## F6D8.27 – F6D8.27 protein, Arabidopsis thaliana [Q9SSQ3]

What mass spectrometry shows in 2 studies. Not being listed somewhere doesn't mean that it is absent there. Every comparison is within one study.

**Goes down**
- amiNAA10 knockdown vs wild type, in leaves of Arabidopsis thaliana: 1.7× (n=3)
- lincomycin vs untreated, in Col-0, in 6-day-old Arabidopsis thaliana Col-0 seedlings: quantified only in Col-0 control (n=3)
- lincomycin vs untreated, in gun1-102 mutant, in 6-day-old Arabidopsis thaliana gun1-102 mutant seedlings: quantified only in gun1 control (n=3)